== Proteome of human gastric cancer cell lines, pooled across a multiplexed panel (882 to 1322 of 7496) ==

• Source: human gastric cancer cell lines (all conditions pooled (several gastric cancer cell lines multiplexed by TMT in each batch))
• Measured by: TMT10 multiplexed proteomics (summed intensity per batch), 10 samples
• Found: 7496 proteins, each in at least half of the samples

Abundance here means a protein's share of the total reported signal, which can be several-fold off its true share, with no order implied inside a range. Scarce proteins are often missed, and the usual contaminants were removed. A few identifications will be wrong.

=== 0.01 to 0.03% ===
ATP-binding cassette sub-family D member 3 (ABCD3) [P28288]; ATP-binding cassette sub-family F member 1 (ABCF1) [Q8NE71]; 3-ketoacyl-CoA thiolase, peroxisomal (ACAA1) [P09110]; Complex I assembly factor ACAD9, mitochondrial (ACAD9) [Q9H845]; Medium-chain specific acyl-CoA dehydrogenase, mitochondrial (ACADM) [P11310]; Acetyl-CoA acetyltransferase, cytosolic (ACAT2) [Q9BWD1]; Acyl-coenzyme A thioesterase 1 (ACOT1/ACOT2) [Q86TX2]; Cytosolic acyl coenzyme A thioester hydrolase (ACOT7) [O00154]; Long-chain-fatty-acid--CoA ligase 5 (ACSL5) [Q9ULC5]; Disintegrin and metalloproteinase domain-containing protein 10 (ADAM10) [O14672]; Protein AHNAK2 (AHNAK2) [Q8IVF2]; Aminoacyl tRNA synthase complex-interacting multifunctional protein 2 (AIMP2) [Q13155]; GTP:AMP phosphotransferase AK3, mitochondrial (AK3) [Q9UIJ7]; Aldo-keto reductase family 1 member A1 (AKR1A1) [P14550]; Aldo-keto reductase family 1 member C1 (AKR1C1) [Q04828]; CD166 antigen (ALCAM) [Q13740]; 4-trimethylaminobutyraldehyde dehydrogenase (ALDH9A1) [P49189]; Aminopeptidase N (ANPEP) [P15144]; Annexin A6 (ANXA6) [P08133].
AP-1 complex subunit beta-1 (AP1B1) [Q10567]; AP-2 complex subunit mu (AP2M1) [Q96CW1]; AP-4 complex subunit epsilon-1 (AP4E1) [Q9UPM8]; Acylamino-acid-releasing enzyme (APEH) [P13798]; Apolipoprotein A-V (APOA5) [Q6Q788]; Adenine phosphoribosyltransferase (APRT) [P07741]; PRA1 family protein 3 (ARL6IP5) [O75915]; Actin-related protein 2/3 complex subunit 1B (ARPC1B) [O15143]; Actin-related protein 2/3 complex subunit 3 (ARPC3) [O15145]; Actin-related protein 2/3 complex subunit 5 (ARPC5) [O15511]; Asparagine synthetase [glutamine-hydrolyzing] (ASNS) [P08243]; ATPase family AAA domain-containing protein 3A (ATAD3A) [Q9NVI7]; Sodium/potassium-transporting ATPase subunit beta-3 (ATP1B3) [P54709]; ATP synthase F(1) complex subunit delta, mitochondrial (ATP5F1D) [P30049]; ATP synthase F(0) complex subunit g, mitochondrial (ATP5MG) [O75964]; ATP synthase peripheral stalk subunit F6, mitochondrial (ATP5PF) [P18859]; V-type proton ATPase catalytic subunit A (ATP6V1A) [P38606]; V-type proton ATPase subunit C 1 (ATP6V1C1) [P21283]; Ataxin-2-like protein (ATXN2L) [Q8WWM7].
BAR/IMD domain-containing adapter protein 2 (BAIAP2) [Q9UQB8]; Brain acid soluble protein 1 (BASP1) [P80723]; BolA-like protein 2 (BOLA2) [Q9H3K6]; Ribosome biogenesis protein BOP1 (BOP1) [Q14137]; Ribosome biogenesis protein BRX1 homolog (BRIX1) [Q8TDN6]; Transcription factor BTF3 (BTF3) [P20290]; Calpain-2 catalytic subunit (CAPN2) [P17655]; Calpain small subunit 1 (CAPNS1) [P04632]; Chromobox protein homolog 5 (CBX5) [P45973]; Cell division cycle and apoptosis regulator protein 1 (CCAR1) [Q8IX12]; CD2-associated protein (CD2AP) [Q9Y5K6]; Complement decay-accelerating factor (CD55) [P08174]; CD63 antigen (CD63) [P08962]; Cadherin-17 (CDH17) [Q12864]; Cyclin-dependent kinase 1 (CDK1) [P06493]; Protein CDV3 homolog (CDV3) [Q9UKY7]; Calcium homeostasis endoplasmic reticulum protein (CHERP) [Q8IWX8]; Cysteine and histidine-rich domain-containing protein 1 (CHORDC1) [Q9UHD1]; CDGSH iron-sulfur domain-containing protein 2 (CISD2) [Q8N5K1].
Creatine kinase B-type (CKB) [P12277]; Chloride intracellular channel protein 4 (CLIC4) [Q9Y696]; Clathrin interactor 1 (CLINT1) [Q14677]; UMP-CMP kinase (CMPK1) [P30085]; CCHC-type zinc finger nucleic acid binding protein (CNBP) [P62633]; CCR4-NOT transcription complex subunit 1 (CNOT1) [A5YKK6]; 2',3'-cyclic-nucleotide 3'-phosphodiesterase (CNP) [P09543]; Protein canopy homolog 2 (CNPY2) [Q9Y2B0]; Procollagen galactosyltransferase 1 (COLGALT1) [Q8NBJ5]; Catechol O-methyltransferase (COMT) [P21964]; Copine-1 (CPNE1) [Q99829]; Copine-3 (CPNE3) [O75131]; Cleavage and polyadenylation specificity factor subunit 6 (CPSF6) [Q16630]; Carnitine O-palmitoyltransferase 2, mitochondrial (CPT2) [P23786]; Rootletin (CROCC) [Q5TZA2]; Quinone oxidoreductase (CRYZ) [Q08257]; Cold shock domain-containing protein E1 (CSDE1) [O75534]; Cysteine and glycine-rich protein 1 (CSRP1) [P21291]; CTP synthase 1 (CTPS1) [P17812].
Dipeptidyl peptidase 1 (CTSC) [P53634]; Dolichyl-diphosphooligosaccharide--protein glycosyltransferase subunit DAD1 (DAD1) [P61803]; Aspartate--tRNA ligase, mitochondrial (DARS2) [Q6PI48]; DAZ-associated protein 1 (DAZAP1) [Q96EP5]; Drebrin (DBN1) [Q16643]; Dynactin subunit 2 (DCTN2) [Q13561]; N(G),N(G)-dimethylarginine dimethylaminohydrolase 1 (DDAH1) [O94760]; Probable ATP-dependent RNA helicase DDX23 (DDX23) [Q9BUQ8]; ATP-dependent RNA helicase DDX24 (DDX24) [Q9GZR7]; Probable ATP-dependent RNA helicase DDX27 (DDX27) [Q96GQ7]; ATP-dependent RNA helicase DDX39A (DDX39A) [O00148]; ATP-dependent RNA helicase DDX54 (DDX54) [Q8TDD1]; Delta(24)-sterol reductase (DHCR24) [Q15392]; 7-dehydrocholesterol reductase (DHCR7) [Q9UBM7]; ATP-dependent RNA helicase DHX30 (DHX30) [Q7L2E3]; Protein diaphanous homolog 1 (DIAPH1) [O60610]; DnaJ homolog subfamily B member 1 (DNAJB1) [P25685]; DnaJ homolog subfamily B member 11 (DNAJB11) [Q9UBS4]; DnaJ homolog subfamily C member 7 (DNAJC7) [Q99615].
DnaJ homolog subfamily C member 8 (DNAJC8) [O75937]; Dynamin-1-like protein (DNM1L) [O00429]; Dynamin-2 (DNM2) [P50570]; Deoxyuridine 5'-triphosphate nucleotidohydrolase, mitochondrial (DUT) [P33316]; Endothelial differentiation-related factor 1 (EDF1) [O60869]; Epidermal growth factor receptor (EGFR) [P00533]; EH domain-containing protein 1 (EHD1) [Q9H4M9]; Eukaryotic translation initiation factor 1 (EIF1) [P41567]; Eukaryotic translation initiation factor 1A, X-chromosomal (EIF1AX) [P47813]; Eukaryotic translation initiation factor 2A (EIF2A) [Q9BY44]; Eukaryotic translation initiation factor 3 subunit E (EIF3E) [P60228]; Eukaryotic translation initiation factor 3 subunit F (EIF3F) [O00303]; Eukaryotic translation initiation factor 3 subunit H (EIF3H) [O15372]; Eukaryotic translation initiation factor 3 subunit J (EIF3J) [O75822]; Eukaryotic translation initiation factor 3 subunit K (EIF3K) [Q9UBQ5]; ER membrane protein complex subunit 1 (EMC1) [Q8N766]; Echinoderm microtubule-associated protein-like 4 (EML4) [Q9HC35]; Band 4.1-like protein 1 (EPB41L1) [Q9H4G0]; Epoxide hydrolase 1 (EPHX1) [P07099].
Endoplasmic reticulum-Golgi intermediate compartment protein 1 (ERGIC1) [Q969X5]; S-formylglutathione hydrolase (ESD) [P10768]; Extended synaptotagmin-2 (ESYT2) [A0FGR8]; Eukaryotic peptide chain release factor subunit 1 (ETF1) [P62495]; Persulfide dioxygenase ETHE1, mitochondrial (ETHE1) [O95571]; RNA-binding protein EWS (EWSR1) [Q01844]; Exosome complex component 10 (EXOSC10) [Q01780]; Fatty acid-binding protein 5 (FABP5) [Q01469]; FAS-associated factor 2 (FAF2) [Q96CS3]; Constitutive coactivator of PPAR-gamma-like protein 1 (FAM120A) [Q9NZB2]; Phenylalanine--tRNA ligase alpha subunit (FARSA) [Q9Y285]; Ubiquitin-like FUBI-ribosomal protein eS30 fusion protein (FAU) [P62861]; Four and a half LIM domains protein 2 (FHL2) [Q14192]; Peptidyl-prolyl cis-trans isomerase FKBP10 (FKBP10) [Q96AY3]; Peptidyl-prolyl cis-trans isomerase FKBP3 (FKBP3) [Q00688]; Peptidyl-prolyl cis-trans isomerase FKBP9 (FKBP9) [O95302]; Protein flightless-1 homolog (FLII) [Q13045]; RNA-binding protein FXR1 (FXR1) [P51114]; Ras GTPase-activating protein-binding protein 2 (G3BP2) [Q9UN86].
UDP-glucose 4-epimerase (GALE) [Q14376]; Glutamine amidotransferase-like class 1 domain-containing protein 3, mitochondrial (GATD3) [P0DPI2]; Glyoxalase domain-containing protein 4 (GLOD4) [Q9HC38]; Glutaminase kidney isoform, mitochondrial (GLS) [O94925]; Guanine nucleotide-binding protein G(i) subunit alpha-2 (GNAI2) [P04899]; Guanine nucleotide-binding protein G(s) subunit alpha isoforms short (GNAS) [P63092]; Guanine nucleotide-binding protein-like 3 (GNL3) [Q9BVP2]; Golgi reassembly-stacking protein 2 (GORASP2) [Q9H8Y8]; Retinoic acid-induced protein 3 (GPRC5A) [Q8NFJ5]; G-rich sequence factor 1 (GRSF1) [Q12849]; Glutathione synthetase (GSS) [P48637]; Glutathione S-transferase A1 (GSTA1/GSTA2) [P08263]; Histidine--tRNA ligase, cytoplasmic (HARS1) [P12081]; 3-hydroxyisobutyrate dehydrogenase, mitochondrial (HIBADH) [P31937]; Adenosine 5'-monophosphoramidase HINT1 (HINT1) [P49773]; Signal peptide peptidase (HM13) [Q8TCT9]; Hydroxymethylglutaryl-CoA synthase, cytoplasmic (HMGCS1) [Q01581]; Heme oxygenase 2 (HMOX2) [P30519]; Hypoxanthine-guanine phosphoribosyltransferase (HPRT1) [P00492].
Hydroxysteroid dehydrogenase-like protein 2 (HSDL2) [Q6YN16]; Insulin-degrading enzyme (IDE) [P14735]; Isocitrate dehydrogenase [NAD] subunit beta, mitochondrial (IDH3B) [O43837]; Interferon-induced transmembrane protein 3 (IFITM3) [Q01628]; Insulin-like growth factor 2 mRNA-binding protein 1 (IGF2BP1) [Q9NZI8]; Inverted formin-2 (INF2) [Q27J81]; Importin-4 (IPO4) [Q8TEX9]; Ras GTPase-activating-like protein IQGAP2 (IQGAP2) [Q13576]; Integrin alpha-2 (ITGA2) [P17301]; Ladinin-1 (LAD1) [O00515]; La-related protein 1 (LARP1) [Q6PKG0]; Alpha-2-macroglobulin receptor-associated protein (LRPAP1) [P30533]; Leucine-rich repeat-containing protein 47 (LRRC47) [Q8N1G4]; Cell growth-regulating nucleolar protein (LYAR) [Q9NX58]; Microtubule-actin cross-linking factor 1, isoforms 1/2/3/4/5 (MACF1) [Q9UPN3]; Protein mago nashi homolog (MAGOH/MAGOHB) [P61326]; Mitogen-activated protein kinase 1 (MAPK1) [P28482]; MARCKS-related protein (MARCKSL1) [P49006]; Methylcrotonoyl-CoA carboxylase beta chain, mitochondrial (MCCC2) [Q9HCC0].
NAD-dependent malic enzyme, mitochondrial (ME2) [P23368]; Hepatocyte growth factor receptor (MET) [P08581]; Glutathione S-transferase 3, mitochondrial (MGST3) [O14880]; Transport and Golgi organization protein 1 homolog (MIA3) [Q5JRA6]; Mitotic interactor and substrate of PLK1 (MISP) [Q8IVT2]; Mannosyl-oligosaccharide glucosidase (MOGS) [Q13724]; Double-strand break repair protein MRE11 (MRE11) [P49959]; Large ribosomal subunit protein uL11m (MRPL11) [Q9Y3B7]; mRNA turnover protein 4 homolog (MRTO4) [Q9UKD2]; DNA mismatch repair protein Msh2 (MSH2) [P43246]; DNA mismatch repair protein Msh6 (MSH6) [P52701]; Mitochondrial carrier homolog 2 (MTCH2) [Q9Y6C9]; Bifunctional methylenetetrahydrofolate dehydrogenase/cyclohydrolase, mitochondrial (MTHFD2) [P13995]; Mucin-5AC (MUC5AC) [P98088]; Unconventional myosin-Ib (MYO1B) [O43795]; Unconventional myosin-Id (MYO1D) [O94832]; N-acetylneuraminate-9-phosphate synthase (NANS) [Q9NR45]; Alpha-soluble NSF attachment protein (NAPA) [P54920]; NAD(P)H-hydrate epimerase (NAXE) [Q8NCW5].
Nuclear cap-binding protein subunit 1 (NCBP1) [Q09161]; Neutral cholesterol ester hydrolase 1 (NCEH1) [Q6PIU2]; Nck-associated protein 1 (NCKAP1) [Q9Y2A7]; BOS complex subunit NCLN (NCLN) [Q969V3]; NADH dehydrogenase [ubiquinone] 1 alpha subcomplex subunit 9, mitochondrial (NDUFA9) [Q16795]; Acyl carrier protein, mitochondrial (NDUFAB1) [O14561]; NADH dehydrogenase [ubiquinone] 1 beta subcomplex subunit 10 (NDUFB10) [O96000]; NADH dehydrogenase [ubiquinone] iron-sulfur protein 2, mitochondrial (NDUFS2) [O75306]; NADH dehydrogenase [ubiquinone] flavoprotein 1, mitochondrial (NDUFV1) [P49821]; Protein NipSnap homolog 1 (NIPSNAP1) [Q9BPW8]; Sterol-4-alpha-carboxylate 3-dehydrogenase, decarboxylating (NSDHL) [Q15738]; NSFL1 cofactor p47 (NSFL1C) [Q9UNZ2]; Cleavage and polyadenylation specificity factor subunit 5 (NUDT21) [O43809]; Nuclear pore complex protein Nup133 (NUP133) [Q8WUM0]; Nuclear pore complex protein Nup153 (NUP153) [P49790]; Nuclear pore complex protein Nup155 (NUP155) [O75694]; Nuclear pore complex protein Nup50 (NUP50) [Q9UKX7]; Nuclear pore complex protein Nup98-Nup96 (NUP98) [P52948]; OCIA domain-containing protein 2 (OCIAD2) [Q56VL3].
Oxysterol-binding protein 1 (OSBP) [P22059]; Ubiquitin thioesterase OTUB1 (OTUB1) [Q96FW1]; Succinyl-CoA:3-ketoacid coenzyme A transferase 1, mitochondrial (OXCT1) [P55809]; Polyadenylate-binding protein 4 (PABPC4) [Q13310]; Serine/threonine-protein kinase PAK 2 (PAK2) [Q13177]; Protein-L-isoaspartate(D-aspartate) O-methyltransferase (PCMT1) [P22061]; Prenylcysteine oxidase 1 (PCYOX1) [Q9UHG3]; 28 kDa heat- and acid-stable phosphoprotein (PDAP1) [Q13442]; Programmed cell death protein 5 (PDCD5) [O14737]; Pyruvate dehydrogenase E1 component subunit beta, mitochondrial (PDHB) [P11177]; PDZ and LIM domain protein 5 (PDLIM5) [Q96HC4]; Pescadillo homolog (PES1) [O00541]; ATP-dependent 6-phosphofructokinase, liver type (PFKL) [P17858]; Membrane-associated progesterone receptor component 1 (PGRMC1) [O00264]; PHD finger-like domain-containing protein 5A (PHF5A) [Q7RTV0]; Mitochondrial-processing peptidase subunit alpha (PMPCA) [Q10713]; Purine nucleoside phosphorylase (PNP) [P00491]; Protein POF1B (POF1B) [Q8WVV4]; DNA-directed RNA polymerase II subunit RPB1 (POLR2A) [P24928].
DNA-directed RNA polymerase II subunit RPB2 (POLR2B) [P30876]; Peptidyl-prolyl cis-trans isomerase F, mitochondrial (PPIF) [P30405]; Serine/threonine-protein phosphatase 2A catalytic subunit alpha isoform (PPP2CA) [P67775]; Palmitoyl-protein thioesterase 1 (PPT1) [P50897]; Prolyl endopeptidase (PREP) [P48147]; Protein arginine N-methyltransferase 5 (PRMT5) [O14744]; U4/U6 small nuclear ribonucleoprotein Prp3 (PRPF3) [O43395]; Ribose-phosphate pyrophosphokinase 1 (PRPS1) [P60891]; Protein PRRC2C (PRRC2C) [Q9Y520]; Phosphoserine aminotransferase (PSAT1) [Q9Y617]; Proteasome subunit beta type-2 (PSMB2) [P49721]; Proteasome subunit beta type-3 (PSMB3) [P49720]; Proteasome subunit beta type-5 (PSMB5) [P28074]; Proteasome subunit beta type-7 (PSMB7) [Q99436]; 26S proteasome non-ATPase regulatory subunit 12 (PSMD12) [O00232]; 26S proteasome non-ATPase regulatory subunit 4 (PSMD4) [P55036]; 26S proteasome non-ATPase regulatory subunit 6 (PSMD6) [Q15008]; 26S proteasome non-ATPase regulatory subunit 8 (PSMD8) [P48556]; Prostaglandin E synthase 2 (PTGES2) [Q9H7Z7].
Prothymosin alpha (PTMA) [P06454]; Pumilio homolog 3 (PUM3) [Q15397]; Pyrroline-5-carboxylate reductase 1, mitochondrial (PYCR1) [P32322]; Ras-related protein Rab-14 (RAB14) [P61106]; mRNA export factor RAE1 (RAE1) [P78406]; Rap guanine nucleotide exchange factor 5 (RAPGEF5) [Q92565]; Histone-binding protein RBBP4 (RBBP4) [Q09028]; RNA-binding protein 25 (RBM25) [P49756]; RNA-binding protein 28 (RBM28) [Q9NW13]; RNA-binding protein 3 (RBM3) [P98179]; RNA-binding protein 4 (RBM4) [Q9BWF3]; RNA-binding protein 8A (RBM8A) [Q9Y5S9]; Radixin (RDX) [P35241]; ATP-dependent DNA helicase Q1 (RECQL) [P46063]; ATP-dependent DNA helicase Q5 (RECQL5) [O94762]; Telomere-associated protein RIF1 (RIF1) [Q5UIP0]; Aminopeptidase B (RNPEP) [Q9H4A4]; Replication protein A 70 kDa DNA-binding subunit (RPA1) [P27694]; Regulation of nuclear pre-mRNA domain-containing protein 1B (RPRD1B) [Q9NQG5].
Small ribosomal subunit protein uS14 (RPS29) [P62273]; Ribonucleoside-diphosphate reductase large subunit (RRM1) [P23921]; Ribosome biogenesis regulatory protein homolog (RRS1) [Q15050]; Reticulon-3 (RTN3) [O95197]; Protein S100-A13 (S100A13) [Q99584]; Protein S100-A14 (S100A14) [Q9HCY8]; Protein S100-A16 (S100A16) [Q96FQ6]; Sorting and assembly machinery component 50 homolog (SAMM50) [Q9Y512]; Serine--tRNA ligase, cytoplasmic (SARS1) [P49591]; Serine--tRNA ligase, mitochondrial (SARS2) [Q9NP81]; U4/U6.U5 tri-snRNP-associated protein 1 (SART1) [O43290]; Spliceosome associated factor 3, U4/U6 recycling protein (SART3) [Q15020]; Ribosome maturation protein SBDS (SBDS) [Q9Y3A5]; Secretory carrier-associated membrane protein 3 (SCAMP3) [O14828]; Sec1 family domain-containing protein 1 (SCFD1) [Q8WVM8]; Protein scribble homolog (SCRIB) [Q14160]; Protein transport protein Sec31A (SEC31A) [O94979]; Protein transport protein Sec61 subunit beta (SEC61B) [P60468]; Translocation protein SEC63 homolog (SEC63) [Q9UGP8].
Septin-11 (SEPTIN11) [Q9NVA2]; Serpin B6 (SERPINB6) [P35237]; Probable helicase senataxin (SETX) [Q7Z333]; Small G protein signaling modulator 3 (SGSM3) [Q96HU1]; SH3 domain-binding glutamic acid-rich-like protein 3 (SH3BGRL3) [Q9H299]; S-phase kinase-associated protein 1 (SKP1) [P63208]; Solute carrier family 12 member 2 (SLC12A2) [P55011]; Tricarboxylate transport protein, mitochondrial (SLC25A1) [P53007]; Mitochondrial 2-oxoglutarate/malate carrier protein (SLC25A11) [Q02978]; Mitochondrial glutamate carrier 1 (SLC25A22) [Q9H936]; STE20-like serine/threonine-protein kinase (SLK) [Q9H2G2]; SAFB-like transcription modulator (SLTM) [Q9NWH9]; SWI/SNF-related matrix-associated actin-dependent regulator of chromatin subfamily A member 4 (SMARCA4) [P51532]; SWI/SNF complex subunit SMARCC1 (SMARCC1) [Q92922]; Structural maintenance of chromosomes protein 2 (SMC2) [O95347]; Structural maintenance of chromosomes flexible hinge domain-containing protein 1 (SMCHD1) [A6NHR9]; WD40 repeat-containing protein SMU1 (SMU1) [Q2TAY7]; U2 small nuclear ribonucleoprotein B'' (SNRPB2) [P08579]; Small nuclear ribonucleoprotein Sm D1 (SNRPD1) [P62314].
SNW domain-containing protein 1 (SNW1) [Q13573]; Sorting nexin-3 (SNX3) [O60493]; Sorbitol dehydrogenase (SORD) [Q00796]; Signal peptidase complex subunit 2 (SPCS2) [Q15005]; Serine palmitoyltransferase 1 (SPTLC1) [O15269]; Signal recognition particle subunit SRP54 (SRP54) [P61011]; Signal recognition particle subunit SRP68 (SRP68) [Q9UHB9]; Signal recognition particle subunit SRP72 (SRP72) [O76094]; Signal recognition particle receptor subunit alpha (SRPRA) [P08240]; Serine/arginine-rich splicing factor 5 (SRSF5) [Q13243]; Translocon-associated protein subunit alpha (SSR1) [P43307]; Translocon-associated protein subunit delta (SSR4) [P51571]; Signal transducer and activator of transcription 1-alpha/beta (STAT1) [P42224]; Double-stranded RNA-binding protein Staufen homolog 1 (STAU1) [O95793]; Spermatid perinuclear RNA-binding protein (STRBP) [Q96SI9]; Activated RNA polymerase II transcriptional coactivator p15 (SUB1) [P53999]; Protein SGT1 homolog (SUGT1) [Q9Y2Z0]; Transcription elongation factor SPT5 (SUPT5H) [O00267]; Surfeit locus protein 4 (SURF4) [O15260].
Nesprin-2 (SYNE2) [Q8WXH0]; TAR DNA-binding protein 43 (TARDBP) [Q13148]; Tubulin-specific chaperone A (TBCA) [O75347]; F-box-like/WD repeat-containing protein TBL1XR1 (TBL1XR1) [Q9BZK7]; FAST kinase domain-containing protein 4 (TBRG4) [Q969Z0]; Transcription elongation regulator 1 (TCERG1) [O14776]; THO complex subunit 2 (THOC2) [Q8NI27]; Mitochondrial import inner membrane translocase subunit Tim13 (TIMM13) [Q9Y5L4]; Mitochondrial import inner membrane translocase subunit TIM44 (TIMM44) [O43615]; Mitochondrial import inner membrane translocase subunit TIM50 (TIMM50) [Q3ZCQ8]; Transmembrane 9 superfamily member 3 (TM9SF3) [Q9HD45]; Transmembrane 9 superfamily member 4 (TM9SF4) [Q92544]; Transmembrane emp24 domain-containing protein 2 (TMED2) [Q15363]; Voltage-gated monoatomic cation channel TMEM109 (TMEM109) [Q9BVC6]; Transmembrane protein 43 (TMEM43) [Q9BTV4]; Thioredoxin-related transmembrane protein 1 (TMX1) [Q9H3N1]; 182 kDa tankyrase-1-binding protein (TNKS1BP1) [Q9C0C2]; Transportin-1 (TNPO1) [Q92973]; Torsin-1A-interacting protein 1 (TOR1AIP1) [Q5JTV8].
Tumor protein D52 (TPD52) [P55327]; Tripeptidyl-peptidase 2 (TPP2) [P29144]; Transformer-2 protein homolog beta (TRA2B) [P62995]; Tripartite motif-containing protein 29 (TRIM29) [Q14134]; tRNA methyltransferase 10 homolog C (TRMT10C) [Q7L0Y3]; Elongation factor Ts, mitochondrial (TSFM) [P43897]; Translin (TSN) [Q15631]; Tetraspanin-8 (TSPAN8) [P19075]; Translocator protein (TSPO) [P30536]; Thiosulfate sulfurtransferase (TST) [Q16762]; Twinfilin-1 (TWF1) [Q12792]; Thioredoxin domain-containing protein 12 (TXNDC12) [O95881]; Splicing factor U2AF 35 kDa subunit (U2AF1) [Q01081]; Ubiquitin-associated protein 2-like (UBAP2L) [Q14157]; SUMO-conjugating enzyme UBC9 (UBE2I) [P63279]; Ubiquilin-1 (UBQLN1) [Q9UMX0]; E3 ubiquitin-protein ligase UBR4 (UBR4) [Q5T4S7]; UDP-glucuronosyltransferase 1A6 (UGT1A6) [P19224]; Uridine 5'-monophosphate synthase (UMPS) [P11172].
Cytochrome b-c1 complex subunit 7 (UQCRB) [P14927]; Cytochrome b-c1 complex subunit 8 (UQCRQ) [O14949]; Ubiquitin carboxyl-terminal hydrolase 5 (USP5) [P45974]; Synaptic vesicle membrane protein VAT-1 homolog (VAT1) [Q99536]; Prefoldin subunit 3 (VBP1) [P61758]; Vacuolar protein sorting-associated protein 29 (VPS29) [Q9UBQ0]; Serine/threonine-protein kinase VRK1 (VRK1) [Q99986]; Tryptophan--tRNA ligase, cytoplasmic (WARS1) [P23381]; WW domain-binding protein 11 (WBP11) [Q9Y2W2]; Xaa-Pro aminopeptidase 1 (XPNPEP1) [Q9NQW7]; Tyrosine--tRNA ligase, mitochondrial (YARS2) [Q9Y2Z4]; YLP motif-containing protein 1 (YLPM1) [P49750]; Zinc finger CCCH domain-containing protein 15 (ZC3H15) [Q8WU90]; Zinc finger RNA-binding protein (ZFR) [Q96KR1]; CAAX prenyl protease 1 homolog (ZMPSTE24) [O75844].

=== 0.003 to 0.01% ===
Peroxisomal acyl-coenzyme A oxidase 1 (ACOX1) [Q15067]; Actin-like protein 6A (ACTL6A) [O96019]; Acidic leucine-rich nuclear phosphoprotein 32 family member E (ANP32E) [Q9BTT0]; Annexin A7 (ANXA7) [P20073]; AP-1 complex subunit gamma-1 (AP1G1) [O43747]; Methylthioribulose-1-phosphate dehydratase (APIP) [Q96GX9]; Plasma membrane calcium-transporting ATPase 1 (ATP2B1) [P20020]; V-type proton ATPase subunit B, brain isoform (ATP6V1B2) [P21281]; Large proline-rich protein BAG6 (BAG6) [P46379]; Branched-chain-amino-acid aminotransferase, mitochondrial (BCAT2) [O15382].
Flavin reductase (NADPH) (BLVRB) [P30043]; Cysteine--tRNA ligase, cytoplasmic (CARS1) [P49589]; CCAAT/enhancer-binding protein zeta (CEBPZ) [Q03701]; Clathrin light chain B (CLTB) [P09497]; Clustered mitochondria protein homolog (CLUH) [O75153]; Protein CMSS1 (CMSS1) [Q9BQ75]; Cytochrome c oxidase subunit 7A2, mitochondrial (COX7A2) [P14406]; Lysosomal protective protein (CTSA) [P10619]; Cathepsin Z (CTSZ) [Q9UBR2]; Drebrin-like protein (DBNL) [Q9UJU6].
L-xylulose reductase (DCXR) [Q7Z4W1]; Enhancer of mRNA-decapping protein 4 (EDC4) [Q6P2E9]; Receptor tyrosine-protein kinase erbB-2 (ERBB2) [P04626]; Protein FAM3C (FAM3C) [Q92520]; Squalene synthase (FDFT1) [P37268]; NADPH:adrenodoxin oxidoreductase, mitochondrial (FDXR) [P22570]; Polypeptide N-acetylgalactosaminyltransferase 2 (GALNT2) [Q10471]; N-acetylgalactosaminyltransferase 7 (GALNT7) [Q86SF2]; Glutaredoxin-3 (GLRX3) [O76003]; Growth factor receptor-bound protein 2 (GRB2) [P62993].
Glyoxylate reductase/hydroxypyruvate reductase (GRHPR) [Q9UBQ7]; Very-long-chain (3R)-3-hydroxyacyl-CoA dehydratase 3 (HACD3) [Q9P035]; 3-hydroxyisobutyryl-CoA hydrolase, mitochondrial (HIBCH) [Q6NVY1]; Hexokinase-2 (HK2) [P52789]; Isovaleryl-CoA dehydrogenase, mitochondrial (IVD) [P26440]; Laminin subunit gamma-1 (LAMC1) [P11047]; Small ribosomal subunit protein mS27 (MRPS27) [Q92552]; Small ribosomal subunit protein uS9m (MRPS9) [P82933]; MKI67 FHA domain-interacting nucleolar phosphoprotein (NIFK) [Q9BYG3]; Omega-amidase NIT2 (NIT2) [Q9NQR4].
Glycylpeptide N-tetradecanoyltransferase 1 (NMT1) [P30419]; Nucleolar complex protein 2 homolog (NOC2L) [Q9Y3T9]; Nuclear protein localization protein 4 homolog (NPLOC4) [Q8TAT6]; Nuclear pore membrane glycoprotein 210 (NUP210) [Q8TEM1]; Nuclear pore complex protein Nup214 (NUP214) [P35658]; OCIA domain-containing protein 1 (OCIAD1) [Q9NX40]; Platelet-activating factor acetylhydrolase IB subunit alpha1 (PAFAH1B3) [Q15102]; Proteasome subunit beta type-4 (PSMB4) [P28070]; Proteasome subunit beta type-6 (PSMB6) [P28072]; RNA-binding protein 10 (RBM10) [P98175].
Replication factor C subunit 2 (RFC2) [P35250]; Ribosomal RNA processing protein 1 homolog B (RRP1B) [Q14684]; Protein transport protein Sec23B (SEC23B) [Q15437]; Protein transport protein Sec24C (SEC24C) [P53992]; Translocation protein SEC62 (SEC62) [Q99442]; Mitochondrial dicarboxylate carrier (SLC25A10) [Q9UBX3]; Dolichyl-diphosphooligosaccharide--protein glycosyltransferase subunit STT3B (STT3B) [Q8TCJ2]; Transcription elongation factor SPT6 (SUPT6H) [Q7KZ85]; TP53-binding protein 1 (TP53BP1) [Q12888]; Targeting protein for Xklp2 (TPX2) [Q9ULW0].
Cytochrome b-c1 complex subunit 9 (UQCR10) [Q9UDW1]; Ubiquitin carboxyl-terminal hydrolase 39 (USP39) [Q53GS9]; Small subunit processome component 20 homolog (UTP20) [O75691]; Vasodilator-stimulated phosphoprotein (VASP) [P50552]; Zinc finger CCCH-type antiviral protein 1 (ZC3HAV1) [Q7Z2W4].